## Fbxl15 F-box/LRR-repeat protein 15, Mus musculus

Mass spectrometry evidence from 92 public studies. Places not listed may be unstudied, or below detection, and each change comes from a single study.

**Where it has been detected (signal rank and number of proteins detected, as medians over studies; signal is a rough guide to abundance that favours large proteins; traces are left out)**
* cortex; no. 2100 of 6700 (1 study)
* peripheral nerve; no. 1900 of 2900 (1 study)
* dentate gyrus; no. 2600 of 4700 (1 study)
* nucleus accumbens; no. 2800 of 5400 (1 study)
* immortalized bone marrow-derived macrophages; no. 2500 of 4400 (1 study)
* hypothalamus; no. 3100 of 6200 (4 studies, 2100 to 4000)
* midbrain; no. 2900 of 5100 (1 study)
* C2C12 myotubes; no. 3000 of 5300 (2 studies, 2500 to 3500)
* hippocampus; no. 3400 of 6500 (13 studies, middle half 2800 to 3900)
* brain; no. 3400 of 6700 (15 studies, middle half 2900 to 4300)
* liver; no. 3900 of 8600 (5 studies, 2500 to 6400)
* CLU177 cells; no. 2900 of 4100 (1 study)
* B cells; no. 4000 of 7500 (1 study)
* cerebral cortex; no. 3900 of 6800 (7 studies, 2800 to 4600)
* posterior presomitic mesoderm; no. 4200 of 7800 (1 study)
* embryonic fibroblasts; no. 4500 of 8800 (3 studies, 2800 to 6100)
* Ba/F3 cells; no. 3600 of 5700 (1 study)
* striatum; no. 3700 of 5700 (5 studies, 3000 to 6100)
* corpus callosum; no. 3500 of 5100 (2 studies, 3100 to 3900)
* cerebellum; no. 3800 of 6000 (2 studies, 3200 to 4400)
* somites; no. 4300 of 7800 (1 study)
* hippocampal neurons; no. 4300 of 7300 (2 studies, 4200 to 4400)
* kidney; no. 4300 of 6800 (7 studies, 3100 to 6100)
* pancreatic islets; no. 4800 of 8400 (3 studies, 3400 to 5700)
* podocytes; no. 4500 of 7400 (1 study)
* Hepa 1-6 cells; no. 4700 of 7800 (1 study)
* CD8 T cells; no. 4500 of 7100 (2 studies, 3700 to 5200)
* thalamus; no. 5000 of 8800 (1 study)
* anterior presomitic mesoderm; no. 4800 of 7800 (1 study)
* MIN6 cells; no. 4900 of 8300 (1 study)
* primary neurons; no. 5200 of 9200 (1 study)
* C2C12 cells; no. 4800 of 7200 (1 study)
* ML-1 cells; no. 4700 of 7100 (1 study)
* NIH-3T3 cells; no. 4600 of 6800 (1 study)
* spinal cord stem cell cultures; no. 5000 of 7700 (1 study)
* brown adipose tissue; no. 5000 of 7900 (1 study)
* B16-F10 cells; no. 5000 of 7400 (1 study)
* stomach; no. 5200 of 7700 (1 study)
* visceral adipose tissue; no. 5600 of 8700 (1 study)
* hepatoma cells; no. 5600 of 8600 (1 study)
* dorsal root ganglion; no. 5700 of 8800 (2 studies, 5200 to 6300)
* subcutaneous adipose tissue; no. 5700 of 8700 (1 study)
* cortical neurons; no. 5700 of 8600 (1 study)

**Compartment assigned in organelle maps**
* cytoplasm; liver

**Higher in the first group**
* activated vs naive, in primary B cells from mouse lymph nodes: 3.1-fold (n=3)
* LPS and IL-4 (24 h) vs naive, in CD19+ B cells sorted from lymph nodes of adult C57BL/6 mice: 1.6-fold (n=3)
* anti-CD40 + IL-4 (40 h) vs naive, in B cells purified from lymph nodes of adult C57BL/6 mice: 2.5-fold (n=3)
* anti-IgM (40 h) vs naive, in B cells purified from lymph nodes of adult C57BL/6 mice: 2-fold (n=3)
* anti-IgM + anti-CD40 (40 h) vs naive, in B cells purified from lymph nodes of adult C57BL/6 mice: 2.8-fold (n=3)
* anti-IgM + anti-CD40 + IL-4 (40 h) vs naive, in B cells purified from lymph nodes of adult C57BL/6 mice: 2.9-fold (n=3)
* anti-IgM + IL-4 (40 h) vs naive, in B cells purified from lymph nodes of adult C57BL/6 mice: 3-fold (n=3)
* FOXK1 overexpression vs empty vector, both activated with CD3/CD28 for 24 h, in primary CD4+ T cells from mice transduced with a Foxk1 vector vs primary CD4+ T cells from mice transduced with an empty vector: 1.7-fold (n=4)
* postnatal day 5 vs day 2, in oocytes isolated from mouse ovaries: 4.8-fold (n=6)

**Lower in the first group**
* TLR9 ligand added vs none, in wild-type B cells stimulated with anti-IgM and anti-CD40, in splenic CD23+ B cells from mice, purified and stimulated in vitro: 1.4-fold (n=4)
* TLR9 ligand added vs none, in Rock1 knockout B cells stimulated with anti-IgM and anti-CD40, in splenic CD23+ B cells from mice, purified and stimulated in vitro: 1.5-fold (n=4)
* LPS plus dexamethasone vs LPS alone (24 h), in bone marrow-derived macrophages differentiated in vitro with M-CSF from C57BL/6J mice: 1.7-fold (n=4)
* postnatal day 15 vs day 10, in oocytes isolated from mouse ovaries: 2.7-fold (n=6)

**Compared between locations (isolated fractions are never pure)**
* kidney vs liver, ZT4, in Mus musculus nuclear extract: 2.8-fold higher (n=3)
* kidney vs liver, ZT7, in Mus musculus nuclear extract: 2-fold higher (n=3)